== MGAL_10B074769 – 26S proteasome non-ATPase regulatory subunit 2, Mytilus galloprovincialis ==

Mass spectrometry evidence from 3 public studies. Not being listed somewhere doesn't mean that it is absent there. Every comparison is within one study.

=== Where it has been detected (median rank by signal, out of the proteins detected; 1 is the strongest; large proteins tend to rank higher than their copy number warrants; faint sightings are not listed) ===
- oocytes	no. 130 of 2700 (1 study)
- gill	no. 320 of 3600 (1 study)
- hemocytes	no. 400 of 1100 (1 study)